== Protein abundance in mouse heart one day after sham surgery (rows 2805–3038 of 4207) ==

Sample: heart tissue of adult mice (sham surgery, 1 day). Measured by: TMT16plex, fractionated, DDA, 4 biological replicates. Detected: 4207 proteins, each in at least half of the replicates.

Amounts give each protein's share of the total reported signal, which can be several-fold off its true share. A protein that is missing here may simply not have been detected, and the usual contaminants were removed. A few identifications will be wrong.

{"rank": 2805, "gene": "RO60", "description": "RNA-binding protein Ro60", "amount (ppm)": 8.5}
{"rank": 2806, "gene": "Rilp", "description": "Rab-interacting lysosomal protein", "amount (ppm)": 8.5}
{"rank": 2807, "gene": "Hdhd3", "description": "Haloacid dehalogenase-like hydrolase domain-containing protein 3", "amount (ppm)": 8.5}
{"rank": 2808, "gene": "Aprt", "description": "Adenine phosphoribosyltransferase", "amount (ppm)": 8.5}
{"rank": 2809, "gene": "Pde4dip", "description": "Myomegalin", "amount (ppm)": 8.5}
{"rank": 2810, "gene": "Abat", "description": "4-aminobutyrate aminotransferase, mitochondrial", "amount (ppm)": 8.5}
{"rank": 2811, "gene": "Cd2bp2", "description": "CD2 antigen cytoplasmic tail-binding protein 2", "amount (ppm)": 8.5}
{"rank": 2812, "gene": "Dctpp1", "description": "dCTP pyrophosphatase 1", "amount (ppm)": 8.4}
{"rank": 2813, "gene": "Gbp7", "description": "Guanylate-binding protein 7", "amount (ppm)": 8.4}
{"rank": 2814, "gene": "Sdhaf3", "description": "Succinate dehydrogenase assembly factor 3, mitochondrial", "amount (ppm)": 8.4}
{"rank": 2815, "gene": "Lgals3bp", "description": "Galectin-3-binding protein", "amount (ppm)": 8.4}
{"rank": 2816, "gene": "IntS13", "description": "Integrator complex subunit 13", "amount (ppm)": 8.4}
{"rank": 2817, "gene": "Trappc8", "description": "Trafficking protein particle complex 8", "amount (ppm)": 8.4}
{"rank": 2818, "gene": "Coasy", "description": "Bifunctional coenzyme A synthase", "amount (ppm)": 8.4}
{"rank": 2819, "gene": "Ciao2b", "description": "Cytosolic iron-sulfur assembly component 2B", "amount (ppm)": 8.4}
{"rank": 2820, "gene": "Dbn1", "description": "Drebrin", "amount (ppm)": 8.4}
{"rank": 2821, "gene": "Trappc9", "description": "Trafficking protein particle complex subunit 9", "amount (ppm)": 8.4}
{"rank": 2822, "gene": "Hnrnph2", "description": "Heterogeneous nuclear ribonucleoprotein H2", "amount (ppm)": 8.4}
{"rank": 2823, "gene": "Igha", "description": "Immunoglobulin heavy constant alpha", "amount (ppm)": 8.4}
{"rank": 2824, "gene": "Rnf40", "description": "E3 ubiquitin-protein ligase BRE1B", "amount (ppm)": 8.4}
{"rank": 2825, "gene": "Gdpd1", "description": "Lysophospholipase D GDPD1", "amount (ppm)": 8.4}
{"rank": 2826, "gene": "Trim7", "description": "E3 ubiquitin-protein ligase TRIM7", "amount (ppm)": 8.3}
{"rank": 2827, "gene": "Hpcal1", "description": "Hippocalcin-like protein 1", "amount (ppm)": 8.3}
{"rank": 2828, "gene": "Lancl2", "description": "LanC-like protein 2", "amount (ppm)": 8.3}
{"rank": 2829, "gene": "Cyp2d22", "description": "Cytochrome P450", "amount (ppm)": 8.3}
{"rank": 2830, "gene": "Spryd7", "description": "SPRY domain-containing protein 7", "amount (ppm)": 8.3}
{"rank": 2831, "gene": "Arl8b", "description": "ADP-ribosylation factor-like protein 8B", "amount (ppm)": 8.3}
{"rank": 2832, "gene": "Vps13a", "description": "Intermembrane lipid transfer protein VPS13A", "amount (ppm)": 8.3}
{"rank": 2833, "gene": "Rpl36", "description": "Large ribosomal subunit protein eL36", "amount (ppm)": 8.3}
{"rank": 2834, "gene": "Frmd8", "description": "FERM domain-containing protein 8", "amount (ppm)": 8.3}
{"rank": 2835, "gene": "Pin4", "description": "Peptidyl-prolyl cis-trans isomerase NIMA-interacting 4", "amount (ppm)": 8.3}
{"rank": 2836, "gene": "Ptprm", "description": "Receptor-type tyrosine-protein phosphatase mu", "amount (ppm)": 8.3}
{"rank": 2837, "gene": "Kras", "description": "GTPase KRas", "amount (ppm)": 8.3}
{"rank": 2838, "gene": "Snrpd3", "description": "Small nuclear ribonucleoprotein Sm D3", "amount (ppm)": 8.3}
{"rank": 2839, "gene": "Rpl13a", "description": "Large ribosomal subunit protein uL13", "amount (ppm)": 8.3}
{"rank": 2840, "gene": "Timm10b", "description": "Mitochondrial import inner membrane translocase subunit Tim10 B", "amount (ppm)": 8.3}
{"rank": 2841, "gene": "Srsf4", "description": "Serine/arginine-rich splicing factor 4", "amount (ppm)": 8.2}
{"rank": 2842, "gene": "Usp28", "description": "Ubiquitin carboxyl-terminal hydrolase 28", "amount (ppm)": 8.2}
{"rank": 2843, "gene": "Atg5", "description": "Autophagy protein 5", "amount (ppm)": 8.2}
{"rank": 2844, "gene": "Setd7", "description": "Histone-lysine N-methyltransferase SETD7", "amount (ppm)": 8.2}
{"rank": 2845, "gene": "Pgs1", "description": "CDP-diacylglycerol--glycerol-3-phosphate 3-phosphatidyltransferase, mitochondrial", "amount (ppm)": 8.2}
{"rank": 2846, "gene": "Ric8a", "description": "Chaperone Ric-8A", "amount (ppm)": 8.2}
{"rank": 2847, "gene": "Pex3", "description": "Peroxisomal biogenesis factor 3", "amount (ppm)": 8.2}
{"rank": 2848, "gene": "Hdhd5", "description": "Haloacid dehalogenase-like hydrolase domain-containing 5", "amount (ppm)": 8.2}
{"rank": 2849, "gene": "Ppt1", "description": "Palmitoyl-protein thioesterase 1", "amount (ppm)": 8.2}
{"rank": 2850, "gene": "Phldb2", "description": "Pleckstrin homology-like domain family B member 2", "amount (ppm)": 8.2}
{"rank": 2851, "gene": "Dip2b", "description": "Disco-interacting protein 2 homolog B", "amount (ppm)": 8.2}
{"rank": 2852, "gene": "Hemk2", "description": "Methyltransferase HEMK2", "amount (ppm)": 8.2}
{"rank": 2853, "gene": "L3hypdh", "description": "Trans-L-3-hydroxyproline dehydratase", "amount (ppm)": 8.1}
{"rank": 2854, "gene": "Emc1", "description": "ER membrane protein complex subunit 1", "amount (ppm)": 8.1}
{"rank": 2855, "gene": "Fv1", "description": "Friend virus susceptibility protein 1", "amount (ppm)": 8.1}
{"rank": 2856, "gene": "Naga", "description": "Alpha-N-acetylgalactosaminidase", "amount (ppm)": 8.1}
{"rank": 2857, "gene": "Lztfl1", "description": "Leucine zipper transcription factor-like protein 1", "amount (ppm)": 8.1}
{"rank": 2858, "gene": "Ppp3cc", "description": "Serine/threonine-protein phosphatase 2B catalytic subunit gamma isoform", "amount (ppm)": 8.1}
{"rank": 2859, "gene": "Ndufaf6", "description": "NADH dehydrogenase (ubiquinone) complex I, assembly factor 6", "amount (ppm)": 8.1}
{"rank": 2860, "gene": "Alkbh3", "description": "Alpha-ketoglutarate-dependent dioxygenase alkB homolog 3", "amount (ppm)": 8.1}
{"rank": 2861, "gene": "Vta1", "description": "Vacuolar protein sorting-associated protein VTA1 homolog", "amount (ppm)": 8.1}
{"rank": 2862, "gene": "Mcl1", "description": "Induced myeloid leukemia cell differentiation protein Mcl-1 homolog", "amount (ppm)": 8.1}
{"rank": 2863, "gene": "Atp6v1d", "description": "V-type proton ATPase subunit D", "amount (ppm)": 8.1}
{"rank": 2864, "gene": "Mrpl54", "description": "Large ribosomal subunit protein mL54", "amount (ppm)": 8.1}
{"rank": 2865, "gene": "Smu1", "description": "WD40 repeat-containing protein SMU1", "amount (ppm)": 8.1}
{"rank": 2866, "gene": "Pml", "description": "Protein PML", "amount (ppm)": 8.1}
{"rank": 2867, "gene": "Rab23", "description": "Ras-related protein Rab-23", "amount (ppm)": 8.1}
{"rank": 2868, "gene": "Pja2", "description": "E3 ubiquitin-protein ligase Praja-2", "amount (ppm)": 8.1}
{"rank": 2869, "gene": "Nr3c1", "description": "Glucocorticoid receptor", "amount (ppm)": 8}
{"rank": 2870, "gene": "Nsun2", "description": "RNA cytosine C(5)-methyltransferase NSUN2", "amount (ppm)": 8}
{"rank": 2871, "gene": "Tmed5", "description": "Transmembrane emp24 domain-containing protein 5", "amount (ppm)": 8}
{"rank": 2872, "gene": "Taf15", "description": "TAF15 RNA polymerase II, TATA box binding protein (TBP)-associated factor", "amount (ppm)": 8}
{"rank": 2873, "gene": "Pdf", "description": "Peptide deformylase, mitochondrial", "amount (ppm)": 8}
{"rank": 2874, "gene": "Clcn7", "description": "H(+)/Cl(-) exchange transporter 7", "amount (ppm)": 8}
{"rank": 2875, "gene": "Arpin", "description": "Arpin", "amount (ppm)": 8}
{"rank": 2876, "gene": "Galt", "description": "Galactose-1-phosphate uridylyltransferase", "amount (ppm)": 8}
{"rank": 2877, "gene": "Top1", "description": "DNA topoisomerase 1", "amount (ppm)": 8}
{"rank": 2878, "gene": "Selenoo", "description": "Protein adenylyltransferase SelO, mitochondrial", "amount (ppm)": 8}
{"rank": 2879, "gene": "Ubr3", "description": "E3 ubiquitin-protein ligase UBR3", "amount (ppm)": 7.9}
{"rank": 2880, "gene": "Prpf31", "description": "U4/U6 small nuclear ribonucleoprotein Prp31", "amount (ppm)": 7.9}
{"rank": 2881, "gene": "Crocc", "description": "Rootletin", "amount (ppm)": 7.9}
{"rank": 2882, "gene": "Ddi2", "description": "Protein DDI1 homolog 2", "amount (ppm)": 7.9}
{"rank": 2883, "gene": "Ccdc93", "description": "Coiled-coil domain-containing protein 93", "amount (ppm)": 7.9}
{"rank": 2884, "gene": "Eif3k", "description": "Eukaryotic translation initiation factor 3 subunit K", "amount (ppm)": 7.9}
{"rank": 2885, "gene": "Vps26c", "description": "Vacuolar protein sorting-associated protein 26C", "amount (ppm)": 7.9}
{"rank": 2886, "gene": "Maged2", "description": "MAGE family member D2", "amount (ppm)": 7.9}
{"rank": 2887, "gene": "Emc4", "description": "ER membrane protein complex subunit 4", "amount (ppm)": 7.9}
{"rank": 2888, "gene": "Alkbh7", "description": "Alpha-ketoglutarate-dependent dioxygenase alkB homolog 7, mitochondrial", "amount (ppm)": 7.9}
{"rank": 2889, "gene": "Thnsl1", "description": "Threonine synthase-like 1", "amount (ppm)": 7.8}
{"rank": 2890, "gene": "Ddo", "description": "D-aspartate oxidase", "amount (ppm)": 7.8}
{"rank": 2891, "gene": "Pde3a", "description": "cGMP-inhibited 3',5'-cyclic phosphodiesterase 3A", "amount (ppm)": 7.8}
{"rank": 2892, "gene": "Echdc1", "description": "Ethylmalonyl-CoA decarboxylase", "amount (ppm)": 7.8}
{"rank": 2893, "gene": "Magt1", "description": "Dolichyl-diphosphooligosaccharide--protein glycosyltransferase subunit MAGT1", "amount (ppm)": 7.8}
{"rank": 2894, "gene": "Glrx2", "description": "Glutaredoxin-2, mitochondrial", "amount (ppm)": 7.8}
{"rank": 2895, "gene": "Snx27", "description": "Sorting nexin-27", "amount (ppm)": 7.8}
{"rank": 2896, "gene": "Lsm4", "description": "U6 snRNA-associated Sm-like protein LSm4", "amount (ppm)": 7.8}
{"rank": 2897, "gene": "Camk2g", "description": "Calcium/calmodulin-dependent protein kinase type II subunit gamma", "amount (ppm)": 7.8}
{"rank": 2898, "gene": "Cfhr4", "description": "Complement factor H-related 4", "amount (ppm)": 7.8}
{"rank": 2899, "gene": "Bag1", "description": "BAG family molecular chaperone regulator 1", "amount (ppm)": 7.8}
{"rank": 2900, "gene": "P3h1", "description": "Prolyl 3-hydroxylase 1", "amount (ppm)": 7.8}
{"rank": 2901, "gene": "Dusp23", "description": "Dual specificity protein phosphatase 23", "amount (ppm)": 7.8}
{"rank": 2902, "gene": "Tbl2", "description": "Transducin beta-like protein 2", "amount (ppm)": 7.8}
{"rank": 2903, "gene": "Gaa", "description": "Lysosomal alpha-glucosidase", "amount (ppm)": 7.7}
{"rank": 2904, "gene": "Vamp2", "description": "Vesicle-associated membrane protein 2", "amount (ppm)": 7.7}
{"rank": 2905, "gene": "Ptgs1", "description": "Prostaglandin G/H synthase 1", "amount (ppm)": 7.7}
{"rank": 2906, "gene": "Aifm2", "description": "Ferroptosis suppressor protein 1", "amount (ppm)": 7.7}
{"rank": 2907, "gene": "Arfgap3", "description": "ADP-ribosylation factor GTPase-activating protein 3", "amount (ppm)": 7.7}
{"rank": 2908, "gene": "Cnst", "description": "Consortin", "amount (ppm)": 7.7}
{"rank": 2909, "gene": "Plvap", "description": "Plasmalemma vesicle-associated protein", "amount (ppm)": 7.7}
{"rank": 2910, "gene": "Dtd1", "description": "D-aminoacyl-tRNA deacylase 1", "amount (ppm)": 7.7}
{"rank": 2911, "gene": "Ik", "description": "Protein Red", "amount (ppm)": 7.7}
{"rank": 2912, "gene": "Sdf2l1", "description": "Stromal cell-derived factor 2-like protein 1", "amount (ppm)": 7.7}
{"rank": 2913, "gene": "Txndc12", "description": "Thioredoxin domain-containing protein 12", "amount (ppm)": 7.7}
{"rank": 2914, "gene": "Ddx50", "description": "ATP-dependent RNA helicase DDX50", "amount (ppm)": 7.7}
{"rank": 2915, "gene": "Ppp1r2", "description": "Protein phosphatase inhibitor 2", "amount (ppm)": 7.6}
{"rank": 2916, "gene": "Eif2b5", "description": "Translation initiation factor eIF2B subunit epsilon", "amount (ppm)": 7.6}
{"rank": 2917, "gene": "Fkbp10", "description": "Peptidyl-prolyl cis-trans isomerase FKBP10", "amount (ppm)": 7.6}
{"rank": 2918, "gene": "Gpx1", "description": "Glutathione peroxidase 1", "amount (ppm)": 7.6}
{"rank": 2919, "gene": "Bcl2l1", "description": "Bcl-2-like protein 1", "amount (ppm)": 7.6}
{"rank": 2920, "gene": "Rab35", "description": "Ras-related protein Rab-35", "amount (ppm)": 7.6}
{"rank": 2921, "gene": "Ctsz", "description": "Cathepsin Z", "amount (ppm)": 7.6}
{"rank": 2922, "gene": "Rftn1", "description": "Raftlin", "amount (ppm)": 7.6}
{"rank": 2923, "gene": "Arap3", "description": "Arf-GAP with Rho-GAP domain, ANK repeat and PH domain-containing protein 3", "amount (ppm)": 7.6}
{"rank": 2924, "gene": "Paip1", "description": "Polyadenylate-binding protein-interacting protein 1", "amount (ppm)": 7.6}
{"rank": 2925, "gene": "Aamp", "description": "Angio-associated migratory protein", "amount (ppm)": 7.6}
{"rank": 2926, "gene": "Pts", "description": "6-pyruvoyl tetrahydrobiopterin synthase", "amount (ppm)": 7.6}
{"rank": 2927, "gene": "Pgrmc1", "description": "Membrane-associated progesterone receptor component 1", "amount (ppm)": 7.6}
{"rank": 2928, "gene": "Ap1g1", "description": "AP-1 complex subunit gamma-1", "amount (ppm)": 7.5}
{"rank": 2929, "gene": "Stx4", "description": "Syntaxin-4", "amount (ppm)": 7.5}
{"rank": 2930, "gene": "Mprip", "description": "Myosin phosphatase Rho-interacting protein", "amount (ppm)": 7.5}
{"rank": 2931, "gene": "Cfdp1", "description": "Craniofacial development protein 1", "amount (ppm)": 7.5}
{"rank": 2932, "gene": "Usp19", "description": "Ubiquitin carboxyl-terminal hydrolase 19", "amount (ppm)": 7.5}
{"rank": 2933, "gene": "Phactr2", "description": "Phosphatase and actin regulator", "amount (ppm)": 7.5}
{"rank": 2934, "gene": "Surf4", "description": "Surfeit locus protein 4", "amount (ppm)": 7.5}
{"rank": 2935, "gene": "Cpe", "description": "Carboxypeptidase E", "amount (ppm)": 7.5}
{"rank": 2936, "gene": "Myef2", "description": "Myelin expression factor 2", "amount (ppm)": 7.5}
{"rank": 2937, "gene": "Elac2", "description": "Zinc phosphodiesterase ELAC protein 2", "amount (ppm)": 7.5}
{"rank": 2938, "gene": "Arl2", "description": "ADP-ribosylation factor-like protein 2", "amount (ppm)": 7.5}
{"rank": 2939, "gene": "Prkacb", "description": "cAMP-dependent protein kinase catalytic subunit beta", "amount (ppm)": 7.5}
{"rank": 2940, "gene": "Map1a", "description": "Microtubule-associated protein 1A", "amount (ppm)": 7.5}
{"rank": 2941, "gene": "Rbbp4", "description": "Histone-binding protein RBBP4", "amount (ppm)": 7.4}
{"rank": 2942, "gene": "Ngly1", "description": "Peptide-N(4)-(N-acetyl-beta-glucosaminyl)asparagine amidase", "amount (ppm)": 7.4}
{"rank": 2943, "gene": "Dpp9", "description": "Dipeptidyl peptidase 9", "amount (ppm)": 7.4}
{"rank": 2944, "gene": "Hspa2", "description": "Heat shock-related 70 kDa protein 2", "amount (ppm)": 7.4}
{"rank": 2945, "gene": "Comtd1", "description": "Catechol O-methyltransferase domain-containing protein 1", "amount (ppm)": 7.4}
{"rank": 2946, "gene": "Sparcl1", "description": "SPARC-like protein 1", "amount (ppm)": 7.4}
{"rank": 2947, "gene": "Rptor", "description": "Regulatory-associated protein of mTOR", "amount (ppm)": 7.4}
{"rank": 2948, "gene": "Dnlz", "description": "DNL-type zinc finger protein", "amount (ppm)": 7.4}
{"rank": 2949, "gene": "Acbd3", "description": "Golgi resident protein GCP60", "amount (ppm)": 7.4}
{"rank": 2950, "gene": "2700097O09Rik", "description": "RIKEN cDNA 2700097O09 gene", "amount (ppm)": 7.4}
{"rank": 2951, "gene": "Lmf2", "description": "Lipase maturation factor 2", "amount (ppm)": 7.4}
{"rank": 2952, "gene": "F12", "description": "Coagulation factor XII", "amount (ppm)": 7.4}
{"rank": 2953, "gene": "Mrps2", "description": "Small ribosomal subunit protein uS2m", "amount (ppm)": 7.4}
{"rank": 2954, "gene": "Hspa12a", "description": "Heat shock 70 kDa protein 12A", "amount (ppm)": 7.3}
{"rank": 2955, "gene": "Ralgapb", "description": "Ral GTPase-activating protein subunit beta", "amount (ppm)": 7.3}
{"rank": 2956, "gene": "Cog1", "description": "Conserved oligomeric Golgi complex subunit 1", "amount (ppm)": 7.3}
{"rank": 2957, "gene": "Msi2", "description": "RNA-binding protein Musashi homolog 2", "amount (ppm)": 7.3}
{"rank": 2958, "gene": "Plrg1", "description": "Pleiotropic regulator 1", "amount (ppm)": 7.3}
{"rank": 2959, "gene": "U2af1", "description": "Splicing factor U2AF 35 kDa subunit", "amount (ppm)": 7.3}
{"rank": 2960, "gene": "Fbn2", "description": "Fibrillin-2", "amount (ppm)": 7.3}
{"rank": 2961, "gene": "Trim3", "description": "Tripartite motif-containing protein 3", "amount (ppm)": 7.3}
{"rank": 2962, "gene": "Crip1", "description": "Cysteine-rich protein 1", "amount (ppm)": 7.3}
{"rank": 2963, "gene": "Galnt2", "description": "Polypeptide N-acetylgalactosaminyltransferase 2", "amount (ppm)": 7.3}
{"rank": 2964, "gene": "Klhl31", "description": "Kelch-like protein 31", "amount (ppm)": 7.3}
{"rank": 2965, "gene": "Znfx1", "description": "NFX1-type zinc finger-containing protein 1", "amount (ppm)": 7.3}
{"rank": 2966, "gene": "Relch", "description": "RAB11-binding protein RELCH", "amount (ppm)": 7.2}
{"rank": 2967, "gene": "Pex14", "description": "Peroxisomal membrane protein PEX14", "amount (ppm)": 7.2}
{"rank": 2968, "gene": "Cyp27a1", "description": "Sterol 26-hydroxylase, mitochondrial", "amount (ppm)": 7.2}
{"rank": 2969, "gene": "Txlna", "description": "Alpha-taxilin", "amount (ppm)": 7.2}
{"rank": 2970, "gene": "Lmtk2", "description": "Serine/threonine-protein kinase LMTK2", "amount (ppm)": 7.2}
{"rank": 2971, "gene": "Top3b", "description": "DNA topoisomerase 3-beta-1", "amount (ppm)": 7.2}
{"rank": 2972, "gene": "Ppp3cb", "description": "Serine/threonine-protein phosphatase 2B catalytic subunit beta isoform", "amount (ppm)": 7.2}
{"rank": 2973, "gene": "Fbxo6", "description": "F-box only protein 6", "amount (ppm)": 7.2}
{"rank": 2974, "gene": "Coq4", "description": "Ubiquinone biosynthesis protein COQ4 homolog, mitochondrial", "amount (ppm)": 7.2}
{"rank": 2975, "gene": "Anpep", "description": "Aminopeptidase N", "amount (ppm)": 7.2}
{"rank": 2976, "gene": "Nisch", "description": "Nischarin", "amount (ppm)": 7.2}
{"rank": 2977, "gene": "Q91WE4", "description": "UPF0729 protein C18orf32 homolog", "amount (ppm)": 7.2}
{"rank": 2978, "gene": "Zdhhc5", "description": "Palmitoyltransferase ZDHHC5", "amount (ppm)": 7.2}
{"rank": 2979, "gene": "Fundc2", "description": "FUN14 domain-containing protein 2", "amount (ppm)": 7.2}
{"rank": 2980, "gene": "Commd6", "description": "COMM domain-containing protein 6", "amount (ppm)": 7.2}
{"rank": 2981, "gene": "Col12a1", "description": "Collagen alpha-1(XII) chain", "amount (ppm)": 7.1}
{"rank": 2982, "gene": "Arih2", "description": "E3 ubiquitin-protein ligase ARIH2", "amount (ppm)": 7.1}
{"rank": 2983, "gene": "Eif4enif1", "description": "Eukaryotic translation initiation factor 4E transporter", "amount (ppm)": 7.1}
{"rank": 2984, "gene": "Smpdl3a", "description": "Cyclic GMP-AMP phosphodiesterase SMPDL3A", "amount (ppm)": 7.1}
{"rank": 2985, "gene": "Raf1", "description": "RAF proto-oncogene serine/threonine-protein kinase", "amount (ppm)": 7.1}
{"rank": 2986, "gene": "Ppp2r5d", "description": "Serine/threonine-protein phosphatase 2A 56 kDa regulatory subunit", "amount (ppm)": 7.1}
{"rank": 2987, "gene": "Prpf3", "description": "U4/U6 small nuclear ribonucleoprotein Prp3", "amount (ppm)": 7.1}
{"rank": 2988, "gene": "Ptcd1", "description": "Pentatricopeptide repeat-containing protein 1, mitochondrial", "amount (ppm)": 7.1}
{"rank": 2989, "gene": "Snx9", "description": "Sorting nexin-9", "amount (ppm)": 7.1}
{"rank": 2990, "gene": "Gcsh", "description": "Glycine cleavage system H protein, mitochondrial", "amount (ppm)": 7.1}
{"rank": 2991, "gene": "Hopx", "description": "Homeodomain-only protein", "amount (ppm)": 7.1}
{"rank": 2992, "gene": "Skic3", "description": "Superkiller complex protein 3", "amount (ppm)": 7.1}
{"rank": 2993, "gene": "Mtmr2", "description": "Phosphatidylinositol-3,5-bisphosphate 3-phosphatase MTMR2", "amount (ppm)": 7.1}
{"rank": 2994, "gene": "Maoa", "description": "Amine oxidase [flavin-containing] A", "amount (ppm)": 7.1}
{"rank": 2995, "gene": "Eif4e3", "description": "Eukaryotic translation initiation factor 4E type 3", "amount (ppm)": 7.1}
{"rank": 2996, "gene": "Apoc3", "description": "Apolipoprotein C-III", "amount (ppm)": 7}
{"rank": 2997, "gene": "Tmem88", "description": "Transmembrane protein 88", "amount (ppm)": 7}
{"rank": 2998, "gene": "Lbh", "description": "Protein LBH", "amount (ppm)": 7}
{"rank": 2999, "gene": "Kcmf1", "description": "E3 ubiquitin-protein ligase KCMF1", "amount (ppm)": 7}
{"rank": 3000, "gene": "Tgfb1i1", "description": "Transforming growth factor beta-1-induced transcript 1 protein", "amount (ppm)": 7}
{"rank": 3001, "gene": "Fmnl3", "description": "Formin-like protein 3", "amount (ppm)": 7}
{"rank": 3002, "gene": "Ptbp3", "description": "Polypyrimidine tract-binding protein 3", "amount (ppm)": 7}
{"rank": 3003, "gene": "Mrpl4", "description": "Large ribosomal subunit protein uL4m", "amount (ppm)": 7}
{"rank": 3004, "gene": "Pycard", "description": "Apoptosis-associated speck-like protein containing a CARD", "amount (ppm)": 7}
{"rank": 3005, "gene": "Tnc", "description": "Tenascin", "amount (ppm)": 7}
{"rank": 3006, "gene": "Vac14", "description": "Protein VAC14 homolog", "amount (ppm)": 7}
{"rank": 3007, "gene": "Homer2", "description": "Homer protein homolog 2", "amount (ppm)": 7}
{"rank": 3008, "gene": "Stim1", "description": "Stromal interaction molecule 1", "amount (ppm)": 6.9}
{"rank": 3009, "gene": "Kif2a", "description": "Kinesin-like protein KIF2A", "amount (ppm)": 6.9}
{"rank": 3010, "gene": "Son", "description": "Protein SON", "amount (ppm)": 6.9}
{"rank": 3011, "gene": "Itgb2", "description": "Integrin beta-2", "amount (ppm)": 6.9}
{"rank": 3012, "gene": "Ralgapa2", "description": "Ral GTPase-activating protein subunit alpha-2", "amount (ppm)": 6.9}
{"rank": 3013, "gene": "Map7", "description": "Ensconsin", "amount (ppm)": 6.9}
{"rank": 3014, "gene": "Adam10", "description": "Disintegrin and metalloproteinase domain-containing protein 10", "amount (ppm)": 6.9}
{"rank": 3015, "gene": "Ppfia1", "description": "Ppfia1 protein", "amount (ppm)": 6.9}
{"rank": 3016, "gene": "Prorsd1", "description": "Prolyl-tRNA synthetase associated domain-containing protein 1", "amount (ppm)": 6.9}
{"rank": 3017, "gene": "Elmod2", "description": "ELMO domain-containing protein 2", "amount (ppm)": 6.9}
{"rank": 3018, "gene": "Rab3ip", "description": "Rab-3A-interacting protein", "amount (ppm)": 6.9}
{"rank": 3019, "gene": "Pcmtd1", "description": "Protein-L-isoaspartate O-methyltransferase domain-containing protein 1", "amount (ppm)": 6.8}
{"rank": 3020, "gene": "Kif16b", "description": "Kinesin-like protein KIF16B", "amount (ppm)": 6.8}
{"rank": 3021, "gene": "Plekho2", "description": "Pleckstrin homology domain-containing family O member 2", "amount (ppm)": 6.8}
{"rank": 3022, "gene": "Pex10", "description": "Peroxisome biogenesis factor 10", "amount (ppm)": 6.8}
{"rank": 3023, "gene": "Sympk", "description": "Symplekin", "amount (ppm)": 6.8}
{"rank": 3024, "gene": "Clec10a", "description": "C-type lectin domain family 10 member A", "amount (ppm)": 6.8}
{"rank": 3025, "gene": "Osgep", "description": "tRNA N6-adenosine threonylcarbamoyltransferase", "amount (ppm)": 6.8}
{"rank": 3026, "gene": "Gnao1", "description": "Guanine nucleotide-binding protein G(o) subunit alpha", "amount (ppm)": 6.8}
{"rank": 3027, "gene": "Smpd4", "description": "Sphingomyelin phosphodiesterase 4", "amount (ppm)": 6.8}
{"rank": 3028, "gene": "Atpsckmt", "description": "ATP synthase subunit C lysine N-methyltransferase", "amount (ppm)": 6.8}
{"rank": 3029, "gene": "Supt16h", "description": "FACT complex subunit SPT16", "amount (ppm)": 6.8}
{"rank": 3030, "gene": "Sec24d", "description": "Sec24-related gene family, member D (S. cerevisiae)", "amount (ppm)": 6.8}
{"rank": 3031, "gene": "Plek", "description": "Pleckstrin", "amount (ppm)": 6.8}
{"rank": 3032, "gene": "Trip12", "description": "E3 ubiquitin-protein ligase TRIP12", "amount (ppm)": 6.8}
{"rank": 3033, "gene": "Golga5", "description": "Golgin subfamily A member 5", "amount (ppm)": 6.8}
{"rank": 3034, "gene": "Ube2r2", "description": "Ubiquitin-conjugating enzyme E2 R2", "amount (ppm)": 6.8}
{"rank": 3035, "gene": "Borcs7", "description": "BLOC-1-related complex subunit 7", "amount (ppm)": 6.8}
{"rank": 3036, "gene": "Prkce", "description": "Protein kinase C epsilon type", "amount (ppm)": 6.8}
{"rank": 3037, "gene": "Ccpg1", "description": "Cell cycle progression protein 1", "amount (ppm)": 6.8}
{"rank": 3038, "gene": "Ptgis", "description": "Prostacyclin synthase", "amount (ppm)": 6.7}